# Membrane-associated phosphatidylinositol transfer protein 1 (Pitpnm1), Rattus norvegicus

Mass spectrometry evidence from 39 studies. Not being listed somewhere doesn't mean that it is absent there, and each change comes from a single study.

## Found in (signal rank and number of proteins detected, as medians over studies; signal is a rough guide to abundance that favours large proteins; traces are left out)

- medial amygdala | no. 800 of 4500 (1 study)
- cerebellum molecular layer | no. 920 of 5100 (1 study)
- frontal cortex | no. 1200 of 5800 (2 studies, 960 to 1500)
- cerebellar white matter | no. 1200 of 4900 (1 study)
- lateral septum | no. 1100 of 3800 (1 study)
- cerebral cortex | no. 1200 of 3900 (1 study)
- hippocampus | no. 1400 of 4600 (8 studies, middle half 1200 to 1700)
- nucleus accumbens | no. 1600 of 5900 (2 studies, 1000 to 2300)
- medial prefrontal cortex | no. 1500 of 4500 (1 study)
- brain | no. 1300 of 3300 (8 studies, middle half 940 to 1400)
- neurointermediate lobe of pituitary | no. 2000 of 7400 (2 studies, 1900 to 2100)
- neocortex | no. 1400 of 3300 (1 study)
- spinal cord | no. 2200 of 5500 (4 studies, 1300 to 3000)
- trigeminal ganglion | no. 2400 of 4800 (1 study)
- cortical neurons | no. 2400 of 4700 (1 study)
- INS-1E cells | no. 4100 of 10000 (1 study)
- NR8383 cells | no. 3700 of 6000 (1 study)
- heart | no. 4000 of 6500 (2 studies, 3700 to 4200)

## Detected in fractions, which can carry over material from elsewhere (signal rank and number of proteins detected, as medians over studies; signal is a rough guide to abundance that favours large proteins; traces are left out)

- cultured neurons, membranes | no. 450 of 2300 (1 study)
- frontal cortex, synaptosomes | no. 1300 of 6700 (1 study)

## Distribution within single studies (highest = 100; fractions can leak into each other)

- fractions of INS-1E cells: cytoplasm 100, whole 40, membranes 31, nucleus 10

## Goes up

- Tbx18 transduction vs GFP transduction, in neonatal rat ventricular myocytes in culture: 1.3x (n=5)

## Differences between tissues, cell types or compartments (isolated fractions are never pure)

- cytoplasm vs total lysate, in Rattus norvegicus INS-1E cells: 2x higher (n=3)
- membrane fraction vs total lysate, in Rattus norvegicus INS-1E cells: 1.6x lower (n=3)
- nucleus vs total lysate, in Rattus norvegicus INS-1E cells: 4.4x lower (n=3)

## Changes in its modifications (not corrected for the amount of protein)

- S621 phosphorylation (Q5U2N3): cyclosporine A (3 days) vs saline vehicle, in kidney of Wistar rats: 1.4x higher (n=4)
- S621 phosphorylation (Q5U2N3): cyclosporine A (3 weeks) vs saline vehicle, in kidney of Wistar rats: 1.3x higher (n=4)
- S621 phosphorylation (Q5U2N3): thapsigargin vs untreated, in differentiated rat L6 myotubes: 2.2x lower (n=4)
- S663 phosphorylation (Q5U2N3): cyclosporine A (3 weeks) vs saline vehicle, in kidney of Wistar rats: 1.4x higher (n=4)